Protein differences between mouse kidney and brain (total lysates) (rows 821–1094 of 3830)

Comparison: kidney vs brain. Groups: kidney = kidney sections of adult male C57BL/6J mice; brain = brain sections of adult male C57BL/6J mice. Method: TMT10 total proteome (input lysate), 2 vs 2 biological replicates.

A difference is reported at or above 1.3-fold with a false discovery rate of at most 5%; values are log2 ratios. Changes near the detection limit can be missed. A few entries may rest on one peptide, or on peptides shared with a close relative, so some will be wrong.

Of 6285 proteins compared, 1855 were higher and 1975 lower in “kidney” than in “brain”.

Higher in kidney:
Pbld1 (Phenazine biosynthesis-like domain-containing protein 2): +2.0, 2/2 agree; Lgals3 (Galectin-3): +2.0, 2/2 agree; Hist2h3b (Histone H3): +2.0, 2/2 agree; Nat2 (Arylamine N-acetyltransferase 2): +2.0, 2/2 agree; Rps25 (Small ribosomal subunit protein eS25): +2.0, 2/2 agree; Ybx1 (Y-box-binding protein 1): +2.0, 2/2 agree; Mrc2 (C-type mannose receptor 2): +2.0, 2/2 agree; Acy1 (Aminoacylase-1): +1.9, 2/2 agree; Scn7a (Sodium channel protein type 7 subunit alpha): +1.9, 2/2 agree; Ifi204 (Interferon-activable protein 204): +1.9, 2/2 agree; Smtn (Smoothelin): +1.9, 2/2 agree; Sult1c2 (Sulfotransferase 1C2): +1.9, 2/2 agree; Slc25a35 (Solute carrier family 25 member 35): +1.9, 2/2 agree; 2200002D01Rik (RIKEN cDNA 2200002D01 gene): +1.9, 2/2 agree; Npm3 (Nucleoplasmin-3): +1.9, 2/2 agree; Arhgap42 (Rho GTPase-activating protein 42): +1.9, 2/2 agree.
Ivd (Isovaleryl-CoA dehydrogenase, mitochondrial): +1.9, 2/2 agree; Dysf (Dysferlin): +1.9, 2/2 agree; Iah1 (Isoamyl acetate-hydrolyzing esterase 1 homolog): +1.9, 2/2 agree; Dnajc12 (DnaJ (Hsp40) homolog, subfamily C, member 12, isoform CRA_a): +1.9, 2/2 agree; Tgfbi (Transforming growth factor, beta induced): +1.9, 2/2 agree; Phldb2 (Pleckstrin homology-like domain family B member 2): +1.9, 2/2 agree; Fn1 (Fibronectin): +1.9, 2/2 agree; Nat8f5 (Probable N-acetyltransferase family 8 member 5): +1.9, 2/2 agree; Parl (Presenilin-associated rhomboid-like protein, mitochondrial): +1.9, 2/2 agree; Aldh16a1 (Aldehyde dehydrogenase family 16 member A1): +1.9, 2/2 agree; Nit2 (Omega-amidase NIT2): +1.9, 2/2 agree; Tmem120a (Transmembrane protein 120A): +1.9, 2/2 agree; Ssfa2 (Sperm-specific antigen 2 homolog): +1.9, 2/2 agree; Slc19a1 (Reduced folate transporter): +1.9, 2/2 agree; Dmgdh (Dimethylglycine dehydrogenase, mitochondrial): +1.9, 2/2 agree; Arhgef16 (Rho guanine nucleotide exchange factor 16): +1.9, 2/2 agree.
Vwa8 (von Willebrand factor A domain-containing protein 8): +1.9, 2/2 agree; Pard6b (Partitioning defective 6 homolog beta): +1.9, 2/2 agree; Decr1 (2,4-dienoyl-CoA reductase, mitochondrial): +1.9, 2/2 agree; Trpv4 (Transient receptor potential cation channel subfamily V member 4): +1.9, 2/2 agree; Aifm1 (Apoptosis-inducing factor 1, mitochondrial): +1.9, 2/2 agree; St6galnac2 (Alpha-N-acetylgalactosaminide alpha-2,6-sialyltransferase 2): +1.9, 2/2 agree; Rft1 (Protein RFT1 homolog): +1.9, 2/2 agree; Slc17a5 (Sialin): +1.9, 2/2 agree; Acadm (Medium-chain specific acyl-CoA dehydrogenase, mitochondrial): +1.9, 2/2 agree; Agxt2 (Alanine--glyoxylate aminotransferase 2, mitochondrial): +1.9, 2/2 agree; Fggy (FGGY carbohydrate kinase domain-containing protein): +1.9, 2/2 agree; Col4a2 (Collagen alpha-2(IV) chain): +1.9, 2/2 agree; Sntb2 (Beta-2-syntrophin): +1.9, 2/2 agree; Mettl26 (Methyltransferase-like 26): +1.9, 2/2 agree; Crocc (Rootletin): +1.9, 2/2 agree; Stx3 (Syntaxin-3): +1.9, 2/2 agree.
Clcnka (Chloride channel protein ClC-Ka): +1.9, 2/2 agree; Tmem72 (Transmembrane protein 72): +1.9, 2/2 agree; Mlec (Malectin): +1.9, 2/2 agree; Itga1 (Integrin alpha-1): +1.9, 2/2 agree; Serpina1b (Alpha-1-antitrypsin 1-2): +1.9, 2/2 agree; Ecm1 (Extracellular matrix protein 1): +1.9, 2/2 agree; B2m (Beta-2-microglobulin): +1.9, 2/2 agree; Zbtb20 (Zinc finger and BTB domain-containing protein 20): +1.9, 2/2 agree; Adh1 (Alcohol dehydrogenase 1): +1.9, 2/2 agree; Echdc3 (Enoyl-CoA hydratase domain-containing protein 3, mitochondrial): +1.9, 2/2 agree; Tln1 (Talin-1): +1.9, 2/2 agree; Atpsckmt (ATP synthase subunit C lysine N-methyltransferase): +1.9, 2/2 agree; Leng8 (Leukocyte receptor cluster (LRC) member 8, isoform CRA_a): +1.9, 2/2 agree; Elmo3 (Engulfment and cell motility protein 3): +1.8, 2/2 agree; Myo6 (Unconventional myosin-VI): +1.8, 2/2 agree; Pxmp2 (Peroxisomal membrane protein 2): +1.8, 2/2 agree.
Ephx2 (Bifunctional epoxide hydrolase 2): +1.8, 2/2 agree; Cpq (Carboxypeptidase Q): +1.8, 2/2 agree; Tysnd1 (Peroxisomal leader peptide-processing protease): +1.8, 2/2 agree; Amt (Aminomethyltransferase): +1.8, 2/2 agree; Pttg1ip (Pituitary tumor-transforming gene 1 protein-interacting protein): +1.8, 2/2 agree; Phyh (Phytanoyl-CoA dioxygenase, peroxisomal): +1.8, 2/2 agree; Idi1 (Isopentenyl-diphosphate Delta-isomerase 1): +1.8, 2/2 agree; Slc25a21 (Mitochondrial 2-oxodicarboxylate carrier): +1.8, 2/2 agree; Mmut (Methylmalonyl-CoA mutase, mitochondrial): +1.8, 2/2 agree; Pdp2 ([Pyruvate dehydrogenase [acetyl-transferring]]-phosphatase 2, mitochondrial): +1.8, 2/2 agree; Qprt (Nicotinate-nucleotide pyrophosphorylase [carboxylating]): +1.8, 2/2 agree; Hmga1 (High mobility group protein HMG-I/HMG-Y): +1.8, 2/2 agree; Rdh16 (Retinol dehydrogenase 16): +1.8, 2/2 agree; Col15a1 (Collagen alpha-1(XV) chain): +1.8, 2/2 agree; Cyp51a1 (Lanosterol 14-alpha demethylase): +1.8, 2/2 agree; Raver1 (Ribonucleoprotein PTB-binding 1): +1.8, 2/2 agree.
Cobll1 (Cordon-bleu protein-like 1): +1.8, 2/2 agree; Anxa1 (Annexin A1): +1.8, 2/2 agree; C3 (Complement C3): +1.8, 2/2 agree; Rbm47 (RNA-binding protein 47): +1.8, 2/2 agree; Fah (Fumarylacetoacetase): +1.8, 2/2 agree; Igfbp7 (Insulin-like growth factor-binding protein 7): +1.8, 2/2 agree; Col5a1 (Collagen alpha-1(V) chain): +1.8, 2/2 agree; Thtpa (Thiamine-triphosphatase): +1.8, 2/2 agree; Trap1 (Heat shock protein 75 kDa, mitochondrial): +1.8, 2/2 agree; Slc12a7 (Solute carrier family 12 member 7): +1.8, 2/2 agree; Tns1 (Protein Tns1): +1.8, 2/2 agree; Tmt1b (Thiol S-methyltransferase TMT1B): +1.8, 2/2 agree; Slc37a4 (Protein Slc37a4): +1.8, 2/2 agree; Cnn3 (Calponin): +1.8, 2/2 agree; Gclc (Glutamate--cysteine ligase catalytic subunit): +1.8, 2/2 agree; Akr1c14 (3-alpha-hydroxysteroid dehydrogenase type 1): +1.8, 2/2 agree.
Nqo1 (NAD(P)H dehydrogenase [quinone] 1): +1.8, 2/2 agree; Rpl32 (Large ribosomal subunit protein eL32): +1.8, 2/2 agree; Scly (Selenocysteine lyase): +1.8, 2/2 agree; Pcca (Propionyl-CoA carboxylase alpha chain, mitochondrial): +1.8, 2/2 agree; Ndrg1 (N-myc downstream regulated gene 1): +1.8, 2/2 agree; Itga6 (Integrin alpha-6): +1.8, 2/2 agree; C9 (Complement component 9): +1.8, 2/2 agree; Ctnna1 (Catenin alpha-1): +1.8, 2/2 agree; Parp3 (Protein mono-ADP-ribosyltransferase PARP3): +1.8, 2/2 agree; Apoa1 (Apolipoprotein A-I): +1.8, 2/2 agree; Atp12a (Potassium-transporting ATPase alpha chain 2): +1.8, 2/2 agree; Tes (Testin): +1.8, 2/2 agree; Slc25a45 (Solute carrier family 25 member 45): +1.8, 2/2 agree; Prdm16 (PR domain zinc finger protein 16): +1.8, 2/2 agree; Niban1 (Protein Niban 1): +1.8, 2/2 agree; Idh1 (Isocitrate dehydrogenase [NADP] cytoplasmic): +1.7, 2/2 agree.
Far1 (Fatty acyl-CoA reductase 1): +1.7, 2/2 agree; Plet1 (Placenta-expressed transcript 1 protein): +1.7, 2/2 agree; A0A140T8K6 (60S ribosomal protein L36): +1.7, 2/2 agree; Hrg (Histidine-rich glycoprotein): +1.7, 2/2 agree; Kmo (Kynurenine 3-monooxygenase): +1.7, 2/2 agree; H2-Ab1 (H-2 class II histocompatibility antigen, A beta chain): +1.7, 2/2 agree; Tpm4 (Tropomyosin alpha-4 chain): +1.7, 2/2 agree; Pls1 (Plastin-1): +1.7, 2/2 agree; Mrps35 (28S ribosomal protein S35, mitochondrial): +1.7, 2/2 agree; Apeh (Acylamino-acid-releasing enzyme): +1.7, 2/2 agree; Eps8l2 (Epidermal growth factor receptor kinase substrate 8-like protein 2): +1.7, 2/2 agree; Nid2 (Nidogen-2): +1.7, 2/2 agree; Parva (Alpha-parvin): +1.7, 2/2 agree; Ifitm3 (Interferon-induced transmembrane protein 3): +1.7, 2/2 agree; Tax1bp3 (Tax1-binding protein 3): +1.7, 2/2 agree; Palld (Palladin): +1.7, 2/2 agree.
Pdlim7 (PDZ and LIM domain protein 7): +1.7, 2/2 agree; Timm17a (Mitochondrial import inner membrane translocase subunit Tim17-A): +1.7, 2/2 agree; Cyp2j5 (Cytochrome P450 2J5): +1.7, 2/2 agree; Acads (Short-chain specific acyl-CoA dehydrogenase, mitochondrial): +1.7, 2/2 agree; Decr2 (2-4-dienoyl-Coenzyme A reductase 2, peroxisomal): +1.7, 2/2 agree; Aldh9a1 (4-trimethylaminobutyraldehyde dehydrogenase): +1.7, 2/2 agree; Casp8 (Caspase-8): +1.7, 2/2 agree; Nudt14 (Uridine diphosphate glucose pyrophosphatase NUDT14): +1.7, 2/2 agree; Ehd2 (EH domain-containing protein 2): +1.7, 2/2 agree.

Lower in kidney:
Glul (Glutamine synthetase): -2.6, 2/2 agree; Gdi1 (Rab GDP dissociation inhibitor alpha): -2.5, 2/2 agree; Tnik (Tnik protein): -2.5, 2/2 agree; Osbp2 (Oxysterol-binding protein): -2.5, 2/2 agree; Ppfia2 (Liprin-alpha 2): -2.5, 2/2 agree; Slc7a2 (Cationic amino acid transporter 2): -2.5, 2/2 agree; Syt12 (Synaptotagmin XII): -2.5, 2/2 agree; Pde4b (Phosphodiesterase): -2.5, 2/2 agree; Rapgef4 (Rap guanine nucleotide exchange factor 4): -2.5, 2/2 agree; Grm2 (Metabotropic glutamate receptor 2): -2.5, 2/2 agree; Plxnc1 (Plexin-C1): -2.5, 2/2 agree; Chrm1 (Muscarinic acetylcholine receptor M1): -2.5, 2/2 agree; Grin2b (Glutamate receptor ionotropic, NMDA 2B): -2.5, 2/2 agree; Atp6ap2 (Renin receptor): -2.5, 2/2 agree; Tmem163 (Transmembrane protein 163): -2.5, 2/2 agree; Tcp11l1 (T-complex protein 11-like protein 1): -2.5, 2/2 agree; Hapln4 (Hyaluronan and proteoglycan link protein 4): -2.5, 2/2 agree; Slc6a9 (Sodium- and chloride-dependent glycine transporter 1): -2.5, 2/2 agree; Nova1 (RNA-binding protein Nova-1): -2.5, 2/2 agree; Gas7 (Growth arrest-specific protein 7): -2.5, 2/2 agree; Pmm1 (Phosphomannomutase 1): -2.5, 2/2 agree; Coro2b (Coronin-2B): -2.5, 2/2 agree; Ahcyl1 (S-adenosylhomocysteine hydrolase-like protein 1): -2.5, 2/2 agree; Dtna (Dystrobrevin): -2.5, 2/2 agree; Marcks (Myristoylated alanine-rich C-kinase substrate): -2.5, 2/2 agree; Tnpo2 (Transportin-2): -2.5, 2/2 agree; Sgip1 (SH3-containing GRB2-like protein 3-interacting protein 1): -2.5, 2/2 agree.
Dnajc5 (DnaJ homolog subfamily C member 5): -2.5, 2/2 agree; Dlg3 (Disks large homolog 3): -2.5, 2/2 agree; Ildr2 (Immunoglobulin-like domain-containing receptor 2): -2.5, 2/2 agree; Sult4a1 (Sulfotransferase 4A1): -2.5, 2/2 agree; Gabra3 (Gamma-aminobutyric acid receptor subunit alpha-3): -2.5, 2/2 agree; Hapln2 (Hyaluronan and proteoglycan link protein 2): -2.5, 2/2 agree; Wnk2 (Serine/threonine-protein kinase WNK2): -2.5, 2/2 agree; Gm45208 (PRA1 family protein): -2.5, 2/2 agree; Pgbd5 (PiggyBac transposable element-derived protein 5): -2.5, 2/2 agree; Ak5 (Adenylate kinase isoenzyme 5): -2.5, 2/2 agree; Elapor2 (Protein 9330182L06Rik): -2.5, 2/2 agree; Adap1 (Protein Adap1): -2.5, 2/2 agree; Lgalsl (Galectin-related protein): -2.5, 2/2 agree; Mtmr7 (Myotubularin-related protein 7): -2.5, 2/2 agree; Ptprn2 (Receptor-type tyrosine-protein phosphatase N2): -2.5, 2/2 agree; Camk4 (Calcium/calmodulin-dependent protein kinase type IV): -2.5, 2/2 agree; Wnk3 (Serine/threonine-protein kinase WNK3): -2.4, 2/2 agree; Pacs1 (Phosphofurin acidic cluster sorting protein 1): -2.4, 2/2 agree; Cdh13 (Cadherin-13): -2.4, 2/2 agree; Cpne9 (Copine-9): -2.4, 2/2 agree; Nt5dc3 (5'-nucleotidase domain-containing protein 3): -2.4, 2/2 agree; Ncan (Neurocan core protein): -2.4, 2/2 agree; Ppm1e (Protein phosphatase 1E): -2.4, 2/2 agree; Btbd17 (BTB/POZ domain-containing protein 17): -2.4, 2/2 agree; Polr3a (DNA-directed RNA polymerase subunit): -2.4, 2/2 agree; Kcna1 (Potassium voltage-gated channel subfamily A member 1): -2.4, 2/2 agree; Fyn (Tyrosine-protein kinase Fyn): -2.4, 2/2 agree.
Setd7 (Histone-lysine N-methyltransferase SETD7): -2.4, 2/2 agree; Syt3 (Synaptotagmin III, isoform CRA_a): -2.4, 2/2 agree; Tenm4 (Teneurin-4): -2.4, 2/2 agree; Pitpnm1 (Membrane-associated phosphatidylinositol transfer protein 1): -2.4, 2/2 agree; Pfkm (ATP-dependent 6-phosphofructokinase, muscle type): -2.4, 2/2 agree; Rftn2 (Raftlin-2): -2.4, 2/2 agree; Slc22a17 (Solute carrier family 22 member 17): -2.4, 2/2 agree; Homer2 (Homer protein homolog 2): -2.4, 2/2 agree; Fgf13 (Fibroblast growth factor): -2.4, 2/2 agree; Fbxl16 (F-box/LRR-repeat protein 16): -2.4, 2/2 agree; Ttc7b (Tetratricopeptide repeat protein 7B): -2.4, 2/2 agree; Cep76 (Centrosomal protein of 76 kDa): -2.4, 2/2 agree; Celf2 (CUGBP Elav-like family member 2): -2.4, 2/2 agree; Adgrb1 (Adhesion G protein-coupled receptor B1): -2.4, 2/2 agree; Pkn1 (Serine/threonine-protein kinase N1): -2.4, 2/2 agree; Dgkb (Diacylglycerol kinase beta): -2.4, 2/2 agree; Mark1 (Serine/threonine-protein kinase MARK1): -2.4, 2/2 agree; Astn1 (Astrotactin-1): -2.4, 2/2 agree; Wdr7 (WD repeat-containing protein 7): -2.4, 2/2 agree; Gnal (Guanine nucleotide binding protein, alpha stimulating, olfactory type): -2.4, 2/2 agree; Cacna2d3 (Voltage-dependent calcium channel subunit alpha-2/delta-3): -2.4, 2/2 agree; Efhd2 (EF-hand domain-containing protein D2): -2.4, 2/2 agree; Nckipsd (NCK-interacting protein with SH3 domain): -2.4, 2/2 agree; Lingo1 (Leucine-rich repeat and immunoglobulin-like domain-containing nogo receptor-interacting protein 1): -2.4, 2/2 agree; Prmt8 (Protein arginine N-methyltransferase 8): -2.4, 2/2 agree; Cpe (Carboxypeptidase E): -2.4, 2/2 agree; Arhgap44 (Rho GTPase-activating protein 44): -2.4, 2/2 agree.
Calb2 (Calretinin): -2.4, 2/2 agree; Srgap3 (SLIT-ROBO Rho GTPase-activating protein 3): -2.4, 2/2 agree; Pex5l (PEX5-related protein): -2.4, 2/2 agree; Kif2a (Kinesin-like protein): -2.4, 2/2 agree; Fabp7 (Fatty acid-binding protein, brain): -2.4, 2/2 agree; Cacna1e (Voltage-dependent R-type calcium channel subunit alpha-1E): -2.4, 2/2 agree; Wasf1 (Actin-binding protein WASF1): -2.4, 2/2 agree; Mast1 (Microtubule-associated serine/threonine-protein kinase 1): -2.4, 2/2 agree; Vcan (Versican core protein): -2.4, 2/2 agree; Cdh20 (Cadherin-20): -2.4, 2/2 agree; Chl1 (Neural cell adhesion molecule L1-like protein): -2.4, 2/2 agree; Kif1a (Kinesin family member 1A): -2.3, 2/2 agree; Nags (N-acetylglutamate synthase, mitochondrial): -2.3, 2/2 agree; Adam22 (Disintegrin and metalloproteinase domain-containing protein 22): -2.3, 2/2 agree; Nat8l (N-acetylaspartate synthetase): -2.3, 2/2 agree; Abr (Active breakpoint cluster region-related protein): -2.3, 2/2 agree; Rapgefl1 (Rap guanine nucleotide exchange factor-like 1): -2.3, 2/2 agree; Rph3a (Rabphilin-3A): -2.3, 2/2 agree; Slc6a17 (Transporter): -2.3, 2/2 agree; Pithd1 (PITH domain-containing protein 1): -2.3, 2/2 agree; Plxna2 (Plexin-A2): -2.3, 2/2 agree; Begain (Brain-enriched guanylate kinase-associated protein): -2.3, 2/2 agree; Atl1 (Atlastin-1): -2.3, 2/2 agree; Mapk8ip3 (C-Jun-amino-terminal kinase-interacting protein 3): -2.3, 2/2 agree; Plch2 (1-phosphatidylinositol 4,5-bisphosphate phosphodiesterase eta-2): -2.3, 2/2 agree; Shisa7 (Protein shisa-7): -2.3, 2/2 agree; Jam3 (Junctional adhesion molecule C): -2.3, 2/2 agree.
Tdrkh (Tudor and KH domain-containing protein): -2.3, 2/2 agree; Fscn1 (Fascin): -2.3, 2/2 agree; Smpd3 (Sphingomyelin phosphodiesterase 3): -2.3, 2/2 agree; Slc38a3 (Sodium-coupled neutral amino acid transporter 3): -2.3, 2/2 agree; Snph (Syntaphilin): -2.3, 2/2 agree; Ngef (Ephexin-1): -2.3, 2/2 agree; Pak1 (Serine/threonine-protein kinase PAK 1): -2.3, 2/2 agree; Ttpal (Alpha-tocopherol transfer protein-like): -2.3, 2/2 agree; Rasal1 (RasGAP-activating-like protein 1): -2.3, 2/2 agree; Gnb1 (Guanine nucleotide-binding protein G(I)/G(S)/G(T) subunit beta-1): -2.3, 2/2 agree; Tmod2 (Tropomodulin-2): -2.3, 2/2 agree; Fam131b (Protein FAM131B): -2.3, 2/2 agree; Agap2 (Arf-GAP with GTPase, ANK repeat and PH domain-containing protein 2): -2.3, 2/2 agree; Hspa2 (Heat shock-related 70 kDa protein 2): -2.3, 2/2 agree; Sybu (Syntabulin): -2.3, 2/2 agree; Gripap1 (GRIP1-associated protein 1): -2.3, 2/2 agree; Ahi1 (Jouberin): -2.3, 2/2 agree; Cd81 (CD81 antigen): -2.3, 2/2 agree; Kalrn (Kalirin): -2.3, 2/2 agree; Arhgap26 (Rho GTPase-activating protein 26): -2.3, 2/2 agree; Arfgap1 (ADP-ribosylation factor GTPase-activating protein 1): -2.3, 2/2 agree; Specc1 (Cytospin-B): -2.3, 2/2 agree; Phf24 (PHD finger protein 24): -2.3, 2/2 agree; Rapgef2 (Rap guanine nucleotide exchange factor 2): -2.3, 2/2 agree; Mtss2 (Protein MTSS 2): -2.3, 2/2 agree; Dlgap3 (Disks large-associated protein 3): -2.2, 2/2 agree; Adcy8 (Adenylate cyclase type 8): -2.2, 2/2 agree.
Cacna2d1 (Voltage-dependent calcium channel subunit alpha-2/delta-1): -2.2, 2/2 agree; Lamp5 (Lysosome-associated membrane glycoprotein 5): -2.2, 2/2 agree.